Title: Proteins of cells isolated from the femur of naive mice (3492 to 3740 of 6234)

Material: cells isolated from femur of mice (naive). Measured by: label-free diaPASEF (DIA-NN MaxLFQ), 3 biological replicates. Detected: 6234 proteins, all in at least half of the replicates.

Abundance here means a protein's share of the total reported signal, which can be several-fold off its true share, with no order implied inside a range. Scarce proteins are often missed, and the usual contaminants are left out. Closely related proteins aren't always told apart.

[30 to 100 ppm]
gene name	description
Abr	Active breakpoint cluster region-related protein
Acbd3	Golgi resident protein GCP60
Akr1b7	Aldo-keto reductase family 1 member B7
Alcam	CD166 antigen
Ankrd28	Serine/threonine-protein phosphatase 6 regulatory ankyrin repeat subunit A
Aqr	RNA helicase aquarius
Arl6ip4	ADP-ribosylation factor-like protein 6-interacting protein 4
Atl2	Atlastin-2
Atp8a1	Phospholipid-transporting ATPase IA
Borcs7	BLOC-1-related complex subunit 7
Casp8	Caspase-8
Cdc40	Pre-mRNA-processing factor 17
Cenpc	Centromere protein C
Cers4	Ceramide synthase 4
Cetn3	Centrin-3
Clasp1	CLIP-associating protein 1
Clcn7	H(+)/Cl(-) exchange transporter 7
Cnrip1	CB1 cannabinoid receptor-interacting protein 1
Col6a3	Collagen, type VI, alpha 3
Ddx52	Probable ATP-dependent RNA helicase DDX52
Dglucy	D-glutamate cyclase, mitochondrial
Edc3	Enhancer of mRNA-decapping protein 3
Eef1e1	Eukaryotic translation elongation factor 1 epsilon-1
Eefsec	Selenocysteine-specific elongation factor
Emc7	Endoplasmic reticulum membrane protein complex subunit 7
Fnta	Protein farnesyltransferase/geranylgeranyltransferase type-1 subunit alpha
Fxyd5	FXYD domain-containing ion transport regulator 5
Gaa	Lysosomal alpha-glucosidase
Gas7	Growth arrest-specific protein 7
Gbp9	Guanylate-binding protein 9
Gemin2	Gem-associated protein 2
Gfpt1	Glutamine--fructose-6-phosphate aminotransferase [isomerizing] 1
Gpr108	Protein GPR108
Gvin1	Interferon-induced very large GTPase 1
Ifngr1	Interferon gamma receptor 1
Inpp5b	Type II inositol 1,4,5-trisphosphate 5-phosphatase
Irf2bp1	Interferon regulatory factor 2-binding protein 1
Itga5	Integrin alpha-5
Kin	DNA/RNA-binding protein KIN17
Lmtk2	Serine/threonine-protein kinase LMTK2
Lpcat1	Lysophosphatidylcholine acyltransferase 1
Lrp2	Low-density lipoprotein receptor-related protein 2
Macrod1	ADP-ribose glycohydrolase MACROD1
Mettl9	Protein-L-histidine N-pros-methyltransferase
Mrgbp	MRG/MORF4L-binding protein
Mrpl39	Large ribosomal subunit protein mL39
Nadk2	NAD kinase 2, mitochondrial
Nanp	N-acylneuraminate-9-phosphatase
Nhlrc3	NHL repeat-containing protein 3
Os9	Protein OS-9
Oxsm	3-oxoacyl-[acyl-carrier-protein] synthase, mitochondrial
Paxbp1	PAX3- and PAX7-binding protein 1
Pgm2l1	Glucose 1,6-bisphosphate synthase
Pitpnc1	Cytoplasmic phosphatidylinositol transfer protein 1
Pla2g7	Platelet-activating factor acetylhydrolase
Ppp2r1b	Serine/threonine-protein phosphatase 2A 65 kDa regulatory subunit A beta isoform
Ppt1	Palmitoyl-protein thioesterase 1
Ptpra	Receptor-type tyrosine-protein phosphatase alpha
Rbm4/Rbm4b	RNA-binding protein 4
Rcn1	Reticulocalbin-1
Rhob	Rho-related GTP-binding protein RhoB
Riok3	Serine/threonine-protein kinase RIO3
Ripk1	Receptor-interacting serine/threonine-protein kinase 1
Rps6kb1	Ribosomal protein S6 kinase beta-1
Rrs1	Ribosome biogenesis regulatory protein homolog
Scarb1	Scavenger receptor class B member 1
Sdk2	Protein sidekick-2
Selenof	Selenoprotein F
Sema4d	Semaphorin-4D
Sipa1l1	Signal-induced proliferation-associated 1-like protein 1
Smpd4	Sphingomyelin phosphodiesterase 4
Snrpd1	Small nuclear ribonucleoprotein Sm D1
Sp3	Transcription factor Sp3
Stx2	Syntaxin-2
Tk1	Thymidine kinase, cytosolic
Tpx2	Targeting protein for Xklp2
Trappc6b	Trafficking protein particle complex subunit 6B
Uba7	Ubiquitin-like modifier-activating enzyme 7
Vac14	Protein VAC14 homolog
Wiz	Protein Wiz

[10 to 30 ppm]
gene	description
Aacs	Acetoacetyl-CoA synthetase
Abcd1	ATP-binding cassette sub-family D member 1
Abcf3	ATP-binding cassette sub-family F member 3
Acbd6	Acyl-CoA-binding domain-containing protein 6
Acot11	Acyl-coenzyme A thioesterase 11
Acox1	Peroxisomal acyl-coenzyme A oxidase 1
Actn3	Alpha-actinin-3
Akap6	A kinase (PRKA) anchor protein 6
Ankrd13a	Ankyrin repeat domain-containing protein 13A
Ap3m1	AP-3 complex subunit mu-1
Arhgap18	Rho GTPase-activating protein 18
Armc10	Armadillo repeat-containing protein 10
Atad2	ATPase family AAA domain-containing protein 2
Atp6v0d2	V-type proton ATPase subunit d 2
Auh	Methylglutaconyl-CoA hydratase, mitochondrial
Bad	Bcl2-associated agonist of cell death
Birc6	Dual E2 ubiquitin-conjugating enzyme/E3 ubiquitin-protein ligase BIRC6
Bloc1s3	Biogenesis of lysosome-related organelles complex 1 subunit 3
Bpnt1	3'(2'),5'-bisphosphate nucleotidase 1
Braf	Serine/threonine-protein kinase B-raf
Brd9	Bromodomain-containing protein 9
Cc2d1a	Coiled-coil and C2 domain-containing protein 1A
Ccdc43	Coiled-coil domain-containing protein 43
Ccdc77	Coiled-coil domain-containing protein 77
Cdkn2c	Cyclin-dependent kinase 4 inhibitor C
Cdyl	Chromodomain Y-like protein
Cecr2	Chromatin remodeling regulator CECR2
Cic	Protein capicua homolog
Cnot9	CCR4-NOT transcription complex subunit 9
Col9a1	Collagen alpha-1(IX) chain
Commd8	COMM domain-containing protein 8
Comtd1	Catechol O-methyltransferase domain-containing protein 1
Crlf2	Cytokine receptor-like factor 2
Crtc2	CREB-regulated transcription coactivator 2
Csnk2a2	Casein kinase II subunit alpha'
Ctr9	RNA polymerase-associated protein CTR9 homolog
Cuedc2	CUE domain-containing protein 2
Cul4b	Cullin-4B
Cul5	Cullin-5
Cyfip1	Cytoplasmic FMR1-interacting protein 1
Daam1	Disheveled-associated activator of morphogenesis 1
Dennd4b	DENN domain-containing protein 4B
Dgkz	Diacylglycerol kinase zeta
Dhx36	ATP-dependent DNA/RNA helicase DHX36
Diaph2	Protein diaphanous homolog 2
Dis3	Exosome complex exonuclease RRP44
Dnajc1	DnaJ homolog subfamily C member 1
Dnajc10	DnaJ homolog subfamily C member 10
Dnttip1	Deoxynucleotidyltransferase terminal-interacting protein 1
Dock5	Dedicator of cytokinesis protein 5
Dpp9	Dipeptidyl peptidase 9
Eci2	Enoyl-CoA delta isomerase 2
Ehd2	EH domain-containing protein 2
Eif1ad13	Eukaryotic translation initiation factor 4C
Eif2b1	Translation initiation factor eIF2B subunit alpha
Elf4	ETS-related transcription factor Elf-4
Elp1	Elongator complex protein 1
Ergic1	Endoplasmic reticulum-Golgi intermediate compartment protein 1
Exog	Nuclease EXOG, mitochondrial
Exph5	Exophilin-5
Fam234b	Protein FAM234B
Fam3a	Protein FAM3A
Fhod1	FH1/FH2 domain-containing protein 1
Fut11	GDP-fucose protein O-fucosyltransferase 4
Gadd45gip1	Large ribosomal subunit protein mL64
Gins2	DNA replication complex GINS protein PSF2
Golph3l	Golgi phosphoprotein 3-like
Gosr1	Golgi SNAP receptor complex member 1
Gpt2	Alanine aminotransferase 2
H2-DMb2	H2-M beta 2
Hectd4	HECT domain E3 ubiquitin protein ligase 4
Hsbp1	Heat shock factor-binding protein 1
Ifrd2	Interferon-related developmental regulator 2
Ikbkb	Inhibitor of nuclear factor kappa-B kinase subunit beta
Irak1	Interleukin-1 receptor-associated kinase 1
Itch	E3 ubiquitin-protein ligase Itchy
Itgad	Integrin alpha-D
Kdm1a	Lysine-specific histone demethylase 1A
Klf3	Krueppel-like factor 3
Lamtor2	Ragulator complex protein LAMTOR2
Lima1	LIM domain and actin-binding protein 1
Limd1	LIM domain-containing protein 1
Macroh2a2	Core histone macro-H2A.2
Maip1	m-AAA protease-interacting protein 1, mitochondrial
Man1a1	Mannosyl-oligosaccharide 1,2-alpha-mannosidase IA
Mccc1	Methylcrotonoyl-CoA carboxylase subunit alpha, mitochondrial
Mdm1	Nuclear protein MDM1
Mepce	7SK snRNA methylphosphate capping enzyme
Mettl26	Methyltransferase-like 26
Mff	Mitochondrial fission factor
Mmp25	Matrix metalloproteinase-25
Mmut	Methylmalonyl-CoA mutase, mitochondrial
Mrpl13	Large ribosomal subunit protein uL13m
Mrpl24	Large ribosomal subunit protein uL24m
Mrps34	Small ribosomal subunit protein mS34
Mtx2	Metaxin-2
Myom1	Myomesin-1
N4bp2	NEDD4-binding protein 2
Ncoa5	Nuclear receptor coactivator 5
Ndrg3	Protein NDRG3
Ndufa8	NADH dehydrogenase [ubiquinone] 1 alpha subcomplex subunit 8
Nfat5	Nuclear factor of activated T-cells 5
Nme3	Nucleoside diphosphate kinase 3
Nrm	Nurim
Ntan1	Protein N-terminal asparagine amidohydrolase
Nufip2	FMR1-interacting protein NUFIP2
Nup188	Nucleoporin NUP188
Oga	Protein O-GlcNAcase
Olfml2b	Olfactomedin-like protein 2B
Pde6d	Retinal rod rhodopsin-sensitive cGMP 3',5'-cyclic phosphodiesterase subunit delta
Pgm3	Phosphoacetylglucosamine mutase
Phf2	Lysine-specific demethylase PHF2
Pip4p1	Type 1 phosphatidylinositol 4,5-bisphosphate 4-phosphatase
Pla2g4a	Cytosolic phospholipase A2
Plrg1	Pleiotropic regulator 1
Pole	DNA polymerase epsilon catalytic subunit A
Polr1c	DNA-directed RNA polymerases I and III subunit RPAC1
Ppl	Periplakin
Ppp4c	Serine/threonine-protein phosphatase 4 catalytic subunit
Ptpro	Receptor-type tyrosine-protein phosphatase O
Pum1	Pumilio homolog 1
Pum2	Pumilio homolog 2
Pus1	Pseudouridylate synthase 1 homolog
Q91V76	Ester hydrolase C11orf54 homolog
Rab3gap2	Rab3 GTPase-activating protein non-catalytic subunit
Ranbp6	Ran-binding protein 6
Rasgrp4	RAS guanyl-releasing protein 4
Rb1	Retinoblastoma-associated protein
Rer1	Protein RER1
Rfc3	Replication factor C subunit 3
Rrp1	Ribosomal RNA processing protein 1 homolog A
Sec13	Protein SEC13 homolog
Sec61a2	Protein transport protein Sec61 subunit alpha isoform 2
Selplg	P-selectin glycoprotein ligand 1
Senp7	Sentrin-specific protease 7
Setx	Probable helicase senataxin
Sike1	Suppressor of IKBKE 1
Slain2	SLAIN motif-containing protein 2
Slmap	Sarcolemmal membrane-associated protein
Sntb2	Beta-2-syntrophin
Sparc	SPARC
Spc25	Kinetochore protein Spc25
Spty2d1	Protein SPT2 homolog
Ssbp3	Single-stranded DNA-binding protein 3
Stfa2	Stefin-2
Stxbp3	Syntaxin-binding protein 3
Sypl1	Synaptophysin-like protein 1
Taco1	Translational activator of cytochrome c oxidase 1
Tarbp1	tRNA (guanosine(18)-2'-O)-methyltransferase TARBP1
Tbl1xr1	F-box-like/WD repeat-containing protein TBL1XR1
Tfip11	Tuftelin-interacting protein 11
Tgoln1	Trans-Golgi network integral membrane protein 1
Thoc3	THO complex subunit 3
Tmem160	Transmembrane protein 160
Tmem63a	Mechanosensitive cation channel TMEM63A
Tmem65	Transmembrane protein 65
Txnrd2	Thioredoxin reductase 2, mitochondrial
Ube4a	Ubiquitin conjugation factor E4 A
Unc45a	Protein unc-45 homolog A
Utp14a	U3 small nucleolar RNA-associated protein 14 homolog A
Vps51	Vacuolar protein sorting-associated protein 51 homolog
Vrk3	Serine/threonine-protein kinase VRK3
Wdr12	Ribosome biogenesis protein WDR12
Wdr91	WD repeat-containing protein 91
Wrn	Bifunctional 3'-5' exonuclease/ATP-dependent helicase WRN
Xylt1	Xylosyltransferase 1
Zbtb8os	Protein archease
Znf326	DBIRD complex subunit ZNF326
Znrd2	Protein ZNRD2